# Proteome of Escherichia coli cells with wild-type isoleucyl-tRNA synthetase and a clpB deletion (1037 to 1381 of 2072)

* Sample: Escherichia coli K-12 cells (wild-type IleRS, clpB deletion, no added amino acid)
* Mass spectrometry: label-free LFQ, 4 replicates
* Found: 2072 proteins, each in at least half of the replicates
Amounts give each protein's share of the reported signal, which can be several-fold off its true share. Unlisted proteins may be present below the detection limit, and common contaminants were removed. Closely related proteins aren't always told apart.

1037. UPF0381 protein YfcZ (yfcZ) [110 ppm]
1038. Gamma-glutamylputrescine synthetase PuuA (puuA) [110 ppm]
1039. Deoxyguanosinetriphosphate triphosphohydrolase (dgt) [100 ppm]
1040. Pyridoxal phosphate homeostasis protein (yggS) [100 ppm]
1041. Cation efflux system protein CusA (cusA) [100 ppm]
1042. Lipopolysaccharide export system ATP-binding protein LptB (lptB) [100 ppm]
1043. NADPH-dependent ferric-chelate reductase (yqjH) [100 ppm]
1044. High-affinity branched-chain amino acid transport ATP-binding protein LivG (livG) [100 ppm]
1045. Macrolide export protein MacA (macA) [100 ppm]
1046. UDP-N-acetylmuramate--L-alanyl-gamma-D-glutamyl-meso-2,6-diaminoheptandioate ligase (mpl) [100 ppm]
1047. Probable diguanylate cyclase DgcE (dgcE) [100 ppm]
1048. Dihydropteroate synthase (folP) [100 ppm]
1049. 3-octaprenyl-4-hydroxybenzoate carboxy-lyase (ubiD) [100 ppm]
1050. Lipoprotein-releasing system ATP-binding protein LolD (lolD) [100 ppm]
1051. N-acetylglucosamine-6-phosphate deacetylase (nagA) [100 ppm]
1052. Siroheme synthase (cysG) [100 ppm]
1053. Probable lipoprotein YiaD (yiaD) [100 ppm]
1054. L-asparaginase 1 (ansA) [100 ppm]
1055. S-formylglutathione hydrolase YeiG (yeiG) [100 ppm]
1056. Bifunctional (p)ppGpp synthase/hydrolase SpoT (spoT) [100 ppm]
1057. Magnesium transport protein CorA (corA) [100 ppm]
1058. Iron-binding protein IscA (iscA) [100 ppm]
1059. Cell division protein ZapE (zapE) [100 ppm]
1060. Flavodoxin YqcA (yqcA) [100 ppm]
1061. Glycine betaine/proline betaine transport system ATP-binding protein ProV (proV) [100 ppm]
1062. tRNA-dihydrouridine(20/20a) synthase (dusA) [100 ppm]
1063. Uncharacterized protein YffS (yffS) [100 ppm]
1064. Uncharacterized Nudix hydrolase YfcD (yfcD) [100 ppm]
1065. GTP cyclohydrolase-2 (ribA) [100 ppm]
1066. Biotin synthase (bioB) [100 ppm]
1067. Small ribosomal subunit biogenesis GTPase RsgA (rsgA) [100 ppm]
1068. Aerobic respiration control sensor protein ArcB (arcB) [100 ppm]
1069. Response regulator UvrY (uvrY) [100 ppm]
1070. Uncharacterized oxidoreductase YciK (yciK) [100 ppm]
1071. Uncharacterized transcriptional regulator YjhU (yjhU) [100 ppm]
1072. Uncharacterized protein YhhA (yhhA) [99 ppm]
1073. Lipoprotein NlpI (nlpI) [99 ppm]
1074. tRNA N6-adenosine threonylcarbamoyltransferase (tsaD) [99 ppm]
1075. UPF0253 protein YaeP (yaeP) [99 ppm]
1076. Cys-tRNA(Pro)/Cys-tRNA(Cys) deacylase YbaK (ybaK) [99 ppm]
1077. Cyclic pyranopterin monophosphate synthase (moaC) [99 ppm]
1078. Luciferase-like monooxygenase (yhbW) [98 ppm]
1079. Methylglyoxal synthase (mgsA) [98 ppm]
1080. Guanosine-5'-triphosphate,3'-diphosphate pyrophosphatase (gppA) [98 ppm]
1081. Glycerol-3-phosphate dehydrogenase [NAD(P)+] (gpsA) [98 ppm]
1082. Thioredoxin 2 (trxC) [98 ppm]
1083. Acyl-coenzyme A dehydrogenase (fadE) [98 ppm]
1084. D-amino acid dehydrogenase (dadA) [98 ppm]
1085. Putative lipoprotein AcfD homolog (yghJ) [97 ppm]
1086. Diaminopimelate epimerase (dapF) [97 ppm]
1087. Thiol:disulfide interchange protein DsbC (dsbC) [97 ppm]
1088. Quinone oxidoreductase 2 (qorB) [97 ppm]
1089. tRNA (guanine-N(7)-)-methyltransferase (trmB) [96 ppm]
1090. L-threonine 3-dehydrogenase (tdh) [96 ppm]
1091. Zinc/cadmium/lead-transporting P-type ATPase (zntA) [96 ppm]
1092. Acid stress protein IbaG (ibaG) [95 ppm]
1093. Translocation and assembly module subunit TamA (tamA) [95 ppm]
1094. Beta-hexosaminidase (nagZ) [95 ppm]
1095. Bifunctional ligase/repressor BirA (birA) [95 ppm]
1096. Hypoxanthine phosphoribosyltransferase (hpt) [94 ppm]
1097. UPF0301 protein YqgE (yqgE) [94 ppm]
1098. Uncharacterized protein YeaO (yeaO) [94 ppm]
1099. GTPase Era (era) [94 ppm]
1100. Dual-specificity RNA pseudouridine synthase RluF (rluF) [94 ppm]
1101. Protein YcgL (ycgL) [94 ppm]
1102. Protein YdcF (ydcF) [93 ppm]
1103. Oxygen-independent coproporphyrinogen III oxidase (hemN) [93 ppm]
1104. RNA polymerase sigma-54 factor (rpoN) [93 ppm]
1105. Cell division protein ZapD (zapD) [93 ppm]
1106. Glutathione import ATP-binding protein GsiA (gsiA) [92 ppm]
1107. UPF0194 membrane protein YbhG (ybhG) [92 ppm]
1108. Chorismate synthase (aroC) [92 ppm]
1109. Aspartate ammonia-lyase (aspA) [92 ppm]
1110. Glycogen debranching enzyme (glgX) [92 ppm]
1111. Co-chaperone protein HscB (hscB) [92 ppm]
1112. Multifunctional CCA protein (cca) [92 ppm]
1113. Regulator of sigma-E protease RseP (rseP) [91 ppm]
1114. 2-octaprenylphenol hydroxylase (ubiI) [91 ppm]
1115. NADP/NAD-dependent aldehyde dehydrogenase PuuC (puuC) [91 ppm]
1116. Pyridoxine 4-dehydrogenase (pdxI) [91 ppm]
1117. Uncharacterized HTH-type transcriptional regulator YdcI (ydcI) [91 ppm]
1118. Phospholipase A1 (pldA) [91 ppm]
1119. Probable L,D-transpeptidase YcbB (ycbB) [91 ppm]
1120. Ribonuclease I (rna) [90 ppm]
1121. Putrescine transport ATP-binding protein PotG (potG) [90 ppm]
1122. Probable L,D-transpeptidase ErfK/SrfK (erfK) [90 ppm]
1123. Inhibitor of g-type lysozyme (pliG) [90 ppm]
1124. D-erythrose-4-phosphate dehydrogenase (epd) [90 ppm]
1125. Nitrate/nitrite response regulator protein NarP (narP) [90 ppm]
1126. Cytidine deaminase (cdd) [89 ppm]
1127. Uncharacterized protein YbiU (ybiU) [89 ppm]
1128. Galactitol 1-phosphate 5-dehydrogenase (gatD) [89 ppm]
1129. Peptidyl-prolyl cis-trans isomerase C (ppiC) [89 ppm]
1130. Sensor histidine kinase CpxA (cpxA) [88 ppm]
1131. Putative glutamine amidotransferase YafJ (yafJ) [88 ppm]
1132. Inner membrane protein YagU (yagU) [88 ppm]
1133. Ribosomal silencing factor RsfS (rsfS) [88 ppm]
1134. UPF0227 protein YcfP (ycfP) [88 ppm]
1135. UPF0381 protein YiiS (yiiS) [88 ppm]
1136. Cell division protein ZipA (zipA) [87 ppm]
1137. Uncharacterized protein YjaG (yjaG) [87 ppm]
1138. PEP-dependent dihydroxyacetone kinase, ADP-binding subunit DhaL (dhaL) [87 ppm]
1139. Tol-Pal system protein TolA (tolA) [87 ppm]
1140. Betaine aldehyde dehydrogenase (betB) [87 ppm]
1141. Ornithine carbamoyltransferase subunit F (argF) [87 ppm]
1142. Protein YciN (yciN) [86 ppm]
1143. Protein translocase subunit SecY (secY) [86 ppm]
1144. 5'/3'-nucleotidase SurE (surE) [86 ppm]
1145. ATP-dependent DNA helicase Rep (rep) [85 ppm]
1146. 7-cyano-7-deazaguanine synthase (queC) [85 ppm]
1147. Uncharacterized protein YigA (yigA) [85 ppm]
1148. Alanine racemase, catabolic (dadX) [85 ppm]
1149. Peptidoglycan D,D-transpeptidase MrdA (mrdA) [85 ppm]
1150. Lipopolysaccharide export system permease protein LptF (lptF) [84 ppm]
1151. Bifunctional protein PutA (putA) [84 ppm]
1152. UDP-N-acetylenolpyruvoylglucosamine reductase (murB) [83 ppm]
1153. Guanylate kinase (gmk) [83 ppm]
1154. N-acetylmuramoyl-L-alanine amidase AmiB (amiB) [83 ppm]
1155. Trk system potassium uptake protein TrkA (trkA) [83 ppm]
1156. Uncharacterized metal-dependent hydrolase YcfH (ycfH) [83 ppm]
1157. Bifunctional NAD(P)H-hydrate repair enzyme Nnr (nnr) [83 ppm]
1158. Iron(III) enterobactin esterase (fes) [82 ppm]
1159. Galactokinase (galK) [82 ppm]
1160. 1-deoxy-D-xylulose 5-phosphate reductoisomerase (dxr) [82 ppm]
1161. FMN-dependent NADH:quinone oxidoreductase (azoR) [82 ppm]
1162. ATP-dependent RNA helicase RhlE (rhlE) [82 ppm]
1163. Protoporphyrinogen IX dehydrogenase [quinone] (hemG) [82 ppm]
1164. ADP-ribose pyrophosphatase (nudF) [82 ppm]
1165. tRNA dimethylallyltransferase (miaA) [82 ppm]
1166. Sugar phosphatase YbiV (ybiV) [81 ppm]
1167. Putative L,D-transpeptidase YafK (yafK) [81 ppm]
1168. Low-affinity putrescine importer PlaP (plaP) [81 ppm]
1169. D-alanyl-D-alanine endopeptidase (pbpG) [81 ppm]
1170. Protein QmcA (qmcA) [81 ppm]
1171. Carboxy-S-adenosyl-L-methionine synthase (cmoA) [80 ppm]
1172. Trp operon repressor (trpR) [80 ppm]
1173. Lipopolysaccharide heptosyltransferase 2 (waaF) [80 ppm]
1174. Transcriptional repressor NrdR (nrdR) [80 ppm]
1175. [Ribosomal protein uS5]-alanine N-acetyltransferase (rimJ) [80 ppm]
1176. NAD-capped RNA hydrolase NudC (nudC) [80 ppm]
1177. Macrodomain Ter protein (matP) [80 ppm]
1178. Ribonucleoside-diphosphate reductase 2 subunit beta (nrdF) [79 ppm]
1179. Probable phosphatase YcdX (ycdX) [79 ppm]
1180. Divalent metal cation transporter MntH (mntH) [79 ppm]
1181. NAD(P)H-flavin reductase (fre) [79 ppm]
1182. Magnesium-transporting ATPase, P-type 1 (mgtA) [79 ppm]
1183. UDP-3-O-(3-hydroxymyristoyl)glucosamine N-acyltransferase (lpxD) [79 ppm]
1184. Ribosomal protein uL3 glutamine methyltransferase (prmB) [79 ppm]
1185. Malate:quinone oxidoreductase (mqo) [79 ppm]
1186. LexA repressor (lexA) [78 ppm]
1187. Uncharacterized protein YiiQ (yiiQ) [78 ppm]
1188. Hydroxyacylglutathione hydrolase GloB (gloB) [78 ppm]
1189. High-affinity zinc uptake system protein ZnuA (znuA) [78 ppm]
1190. 3-demethoxyubiquinol 3-hydroxylase (ubiF) [78 ppm]
1191. Uncharacterized protein YggN (yggN) [78 ppm]
1192. SsrA-binding protein (smpB) [78 ppm]
1193. Uncharacterized N-acetyltransferase YjgM (yjgM) [77 ppm]
1194. Ribosome maturation factor RimM (rimM) [77 ppm]
1195. D-alanyl-D-alanine carboxypeptidase DacB (dacB) [77 ppm]
1196. Proline/betaine transporter (proP) [77 ppm]
1197. Quercetin 2,3-dioxygenase (yhhW) [77 ppm]
1198. Glutamate-pyruvate aminotransferase AlaA (alaA) [77 ppm]
1199. ABC transporter ATP-binding protein ModF (modF) [76 ppm]
1200. Putative acyl-CoA dehydrogenase AidB (aidB) [76 ppm]
1201. Disulfide-bond oxidoreductase YfcG (yfcG) [75 ppm]
1202. NAD-dependent protein deacylase (cobB) [75 ppm]
1203. Protease HtpX (htpX) [75 ppm]
1204. Thiamine-monophosphate kinase (thiL) [75 ppm]
1205. UPF0434 protein YcaR (ycaR) [75 ppm]
1206. Lipoprotein NlpE (nlpE) [75 ppm]
1207. Aldehyde dehydrogenase B (aldB) [75 ppm]
1208. Protein HdeD (hdeD) [75 ppm]
1209. Trehalose-6-phosphate phosphatase (otsB) [74 ppm]
1210. Mannosyl-3-phosphoglycerate phosphatase (yedP) [74 ppm]
1211. S-(hydroxymethyl)glutathione dehydrogenase (frmA) [74 ppm]
1212. HTH-type transcriptional repressor FabR (fabR) [73 ppm]
1213. Epimerase family protein YfcH (yfcH) [73 ppm]
1214. 2Fe-2S ferredoxin (fdx) [73 ppm]
1215. Catabolite repressor/activator (cra) [73 ppm]
1216. Uncharacterized ABC transporter ATP-binding protein YejF (yejF) [73 ppm]
1217. Iron-sulfur cluster assembly protein CyaY (cyaY) [73 ppm]
1218. Glycerol-3-phosphate regulon repressor (glpR) [73 ppm]
1219. Ribosomal RNA large subunit methyltransferase J (rlmJ) [72 ppm]
1220. Chaperone protein FimC (fimC) [72 ppm]
1221. 4-hydroxy-3-methylbut-2-enyl diphosphate reductase (ispH) [72 ppm]
1222. Farnesyl diphosphate synthase (ispA) [72 ppm]
1223. Ribosome maturation factor RimP (rimP) [72 ppm]
1224. Protein translocase subunit SecE (secE) [72 ppm]
1225. tRNA uridine(34) hydroxylase (trhO) [72 ppm]
1226. Transcriptional regulator SlyA (slyA) [72 ppm]
1227. Cell division protein ZapA (zapA) [71 ppm]
1228. Mannonate dehydratase (uxuA) [71 ppm]
1229. Ribosomal RNA small subunit methyltransferase G (rsmG) [71 ppm]
1230. Multifunctional Ser/Thr-tRNA deacylase ProXp-y (proXp-y) [71 ppm]
1231. Thymidine kinase (tdk) [71 ppm]
1232. 4-hydroxythreonine-4-phosphate dehydrogenase (pdxA) [71 ppm]
1233. HTH-type transcriptional repressor NanR (nanR) [71 ppm]
1234. Holliday junction branch migration complex subunit RuvB (ruvB) [71 ppm]
1235. NMN amidohydrolase-like protein YfaY (yfaY) [71 ppm]
1236. Multidrug resistance protein MdtA (mdtA) [71 ppm]
1237. Small ribosomal subunit protein uS17 (rpsQ) [71 ppm]
1238. 23S rRNA (guanosine-2'-O-)-methyltransferase RlmB (rlmB) [71 ppm]
1239. Uncharacterized N-acetyltransferase YhbS (yhbS) [70 ppm]
1240. Uncharacterized HTH-type transcriptional regulator YieP (yieP) [70 ppm]
1241. PF03932 family protein CutC (cutC) [70 ppm]
1242. Murein hydrolase activator EnvC (envC) [70 ppm]
1243. L-serine dehydratase 1 (sdaA) [70 ppm]
1244. Diaminopimelate decarboxylase (lysA) [70 ppm]
1245. Ribosomal RNA large subunit methyltransferase F (rlmF) [70 ppm]
1246. Octaprenyl diphosphate synthase (ispB) [70 ppm]
1247. Putative cation/proton antiporter YbaL (ybaL) [70 ppm]
1248. Ribosomal protein uL16 3-hydroxylase (roxA) [70 ppm]
1249. Gamma-aminobutyraldehyde dehydrogenase (patD) [70 ppm]
1250. Cell division protein DedD (dedD) [70 ppm]
1251. Beta-lactamase (ampC) [69 ppm]
1252. Putative glutamate--cysteine ligase 2 (ybdK) [69 ppm]
1253. Sulfur acceptor protein CsdE (csdE) [69 ppm]
1254. Protein CreA (creA) [69 ppm]
1255. Cell division protein FtsP (ftsP) [69 ppm]
1256. Uncharacterized protein YfeY (yfeY) [69 ppm]
1257. Uncharacterized protein YciO (yciO) [69 ppm]
1258. Flavohemoprotein (hmp) [69 ppm]
1259. Tol-Pal system protein TolR (tolR) [68 ppm]
1260. Dipeptide transport system permease protein DppC (dppC) [68 ppm]
1261. Ribosomal RNA large subunit methyltransferase E (rlmE) [68 ppm]
1262. High-affinity branched-chain amino acid transport ATP-binding protein LivF (livF) [67 ppm]
1263. Fatty acid metabolism regulator protein (fadR) [67 ppm]
1264. Alpha-D-glucose 1-phosphate phosphatase YihX (yihX) [67 ppm]
1265. Cold shock protein CspA (cspA) [67 ppm]
1266. Protein YqjC (yqjC) [67 ppm]
1267. Iron(3+)-hydroxamate import ATP-binding protein FhuC (fhuC) [67 ppm]
1268. Inner membrane protein YejM (yejM) [67 ppm]
1269. UPF0114 protein YqhA (yqhA) [67 ppm]
1270. Lysine-specific permease LysP (lysP) [67 ppm]
1271. Uncharacterized protein YibT (yibT) [66 ppm]
1272. D-aminoacyl-tRNA deacylase (dtd) [66 ppm]
1273. Bifunctional polyhydroxybutyrate synthase / ABC transporter periplasmic binding protein (ydcS) [66 ppm]
1274. dTDP-4-amino-4,6-dideoxygalactose transaminase (wecE) [66 ppm]
1275. Serine endoprotease DegS (degS) [66 ppm]
1276. Uncharacterized protein YjbD (yjbD) [66 ppm]
1277. Phosphopantetheine adenylyltransferase (coaD) [65 ppm]
1278. 23S rRNA 5-hydroxycytidine C2501 synthase (rlhA) [65 ppm]
1279. Uncharacterized ABC transporter ATP-binding protein YadG (yadG) [65 ppm]
1280. Thymidylate kinase (tmk) [65 ppm]
1281. Stringent starvation protein B (sspB) [65 ppm]
1282. Probable pyridine nucleotide-disulfide oxidoreductase RclA (rclA) [65 ppm]
1283. Gamma-glutamylcyclotransferase family protein YtfP (ytfP) [65 ppm]
1284. Glycerol dehydrogenase (gldA) [64 ppm]
1285. Dihydrofolate reductase (folA) [64 ppm]
1286. Ethanolamine ammonia-lyase large subunit (eutB) [64 ppm]
1287. Uncharacterized protein YgaM (ygaM) [64 ppm]
1288. Murein tetrapeptide carboxypeptidase (ldcA) [64 ppm]
1289. tRNA threonylcarbamoyladenosine biosynthesis protein TsaE (tsaE) [64 ppm]
1290. Fructokinase (mak) [64 ppm]
1291. 2-hydroxy-3-oxopropionate reductase (garR) [64 ppm]
1292. Methionine aminotransferase (ybdL) [64 ppm]
1293. UDP-N-acetylmuramoyl-tripeptide--D-alanyl-D-alanine ligase (murF) [64 ppm]
1294. Uncharacterized oxidoreductase YdgJ (ydgJ) [63 ppm]
1295. N-acetylmuramoyl-L-alanine amidase AmiA (amiA) [63 ppm]
1296. Protein FdhE (fdhE) [63 ppm]
1297. Anaerobic ribonucleoside-triphosphate reductase (nrdD) [63 ppm]
1298. Protein-L-isoaspartate O-methyltransferase (pcm) [63 ppm]
1299. Uncharacterized lipoprotein YeaY (yeaY) [63 ppm]
1300. Phage shock protein B (pspB) [63 ppm]
1301. Lipoprotein-releasing system transmembrane protein LolC (lolC) [63 ppm]
1302. Ribosomal RNA small subunit methyltransferase F (rsmF) [63 ppm]
1303. Guanosine-inosine kinase (gsk) [63 ppm]
1304. Replication-associated recombination protein A (rarA) [63 ppm]
1305. Pyridoxal phosphate phosphatase YigL (yigL) [62 ppm]
1306. Apolipoprotein N-acyltransferase (lnt) [62 ppm]
1307. Uncharacterized protein YidR (yidR) [62 ppm]
1308. Endonuclease V (nfi) [61 ppm]
1309. Uncharacterized protein YheV (yheV) [61 ppm]
1310. Phosphogluconate dehydratase (edd) [61 ppm]
1311. Uncharacterized HTH-type transcriptional regulator YciT (yciT) [61 ppm]
1312. Diguanylate cyclase DgcM (dgcM) [61 ppm]
1313. Protein tas (tas) [61 ppm]
1314. Isoaspartyl peptidase (iaaA) [61 ppm]
1315. Protein translocase subunit SecF (secF) [61 ppm]
1316. Acylphosphatase (yccX) [61 ppm]
1317. Uncharacterized protein YdeI (ydeI) [61 ppm]
1318. dTDP-glucose 4,6-dehydratase 2 (rffG) [61 ppm]
1319. Regulator of sigma D (rsd) [60 ppm]
1320. Inner membrane protein YebE (yebE) [60 ppm]
1321. Formate channel FocA (focA) [60 ppm]
1322. Phosphohistidine phosphatase SixA (sixA) [60 ppm]
1323. Zinc chaperone YeiR (yeiR) [60 ppm]
1324. Lipopolysaccharide export system permease protein LptG (lptG) [60 ppm]
1325. Intermembrane phospholipid transport system binding protein MlaB (mlaB) [60 ppm]
1326. Intermembrane phospholipid transporter YhdP (yhdP) [59 ppm]
1327. HTH-type transcriptional regulator MetR (metR) [59 ppm]
1328. Cardiolipin synthase A (clsA) [59 ppm]
1329. tRNA-cytidine(32) 2-sulfurtransferase (ttcA) [59 ppm]
1330. 4-diphosphocytidyl-2-C-methyl-D-erythritol kinase (ispE) [59 ppm]
1331. Exodeoxyribonuclease 7 large subunit (xseA) [59 ppm]
1332. Transcriptional regulatory protein CusR (cusR) [59 ppm]
1333. tRNA (guanine-N(1)-)-methyltransferase (trmD) [59 ppm]
1334. D-serine dehydratase (dsdA) [58 ppm]
1335. Putative aga operon transcriptional repressor (agaR) [58 ppm]
1336. tRNA threonylcarbamoyladenosine biosynthesis protein TsaB (tsaB) [58 ppm]
1337. Ribonuclease P protein component (rnpA) [58 ppm]
1338. Molybdopterin adenylyltransferase (mog) [58 ppm]
1339. Uncharacterized oxidoreductase YbbO (ybbO) [58 ppm]
1340. Uncharacterized HTH-type transcriptional regulator YafC (yafC) [58 ppm]
1341. N-ethylmaleimide reductase (nemA) [58 ppm]
1342. Pyruvate formate-lyase 1-activating enzyme (pflA) [58 ppm]
1343. Transcriptional regulatory protein DcuR (dcuR) [58 ppm]
1344. Transcriptional regulatory protein RstA (rstA) [58 ppm]
1345. Sodium/proline symporter (putP) [58 ppm]
1346. o-succinylbenzoate synthase (menC) [58 ppm]
1347. Transcriptional regulator YqjI (yqjI) [57 ppm]
1348. Endonuclease 4 (nfo) [57 ppm]
1349. 5'-deoxynucleotidase YfbR (yfbR) [57 ppm]
1350. UPF0337 protein YjbJ (yjbJ) [57 ppm]
1351. Bis(5'-nucleosyl)-tetraphosphatase [symmetrical] (apaH) [57 ppm]
1352. Uncharacterized protein YcgB (ycgB) [57 ppm]
1353. Na(+)/H(+) antiporter NhaB (nhaB) [57 ppm]
1354. Threonylcarbamoyl-AMP synthase (tsaC) [57 ppm]
1355. NAD kinase (nadK) [57 ppm]
1356. Ribosomal RNA large subunit methyltransferase H (rlmH) [57 ppm]
1357. Probable transporter YedE (yedE) [56 ppm]
1358. Inosine/xanthosine triphosphatase (yjjX) [56 ppm]
1359. 3',5'-cyclic adenosine monophosphate phosphodiesterase CpdA (cpdA) [56 ppm]
1360. Sensor histidine kinase RcsC (rcsC) [56 ppm]
1361. Adenylate cyclase (cyaA) [56 ppm]
1362. tRNA (guanosine(18)-2'-O)-methyltransferase (trmH) [56 ppm]
1363. Ditrans,polycis-undecaprenyl-diphosphate synthase ((2E,6E)-farnesyl-diphosphate specific) (ispU) [56 ppm]
1364. Shikimate kinase 2 (aroL) [56 ppm]
1365. Putative cation transport regulator ChaB (chaB) [55 ppm]
1366. HTH-type transcriptional regulator EbgR (ebgR) [55 ppm]
1367. 1-phosphofructokinase (fruK) [55 ppm]
1368. Putative HNH nuclease YajD (yajD) [55 ppm]
1369. Protein YjdN (yjdN) [55 ppm]
1370. UDP-N-acetyl-D-mannosaminuronic acid transferase (wecG) [55 ppm]
1371. Purine nucleoside phosphorylase YfiH (yfiH) [55 ppm]
1372. UPF0231 protein YacL (yacL) [55 ppm]
1373. Ribosome-associated inhibitor A (raiA) [55 ppm]
1374. Protein nucleotidyltransferase SelO (selO) [54 ppm]
1375. Intermembrane transport lipoprotein PqiC (pqiC) [54 ppm]
1376. Lipoate-protein ligase A (lplA) [54 ppm]
1377. Exu regulon transcriptional regulator (exuR) [54 ppm]
1378. Phosphoribosylglycinamide formyltransferase (purN) [54 ppm]
1379. 2-dehydro-3-deoxygluconokinase (kdgK) [54 ppm]
1380. NADH-quinone oxidoreductase subunit M (nuoM) [54 ppm]
1381. Sensor protein PhoQ (phoQ) [54 ppm]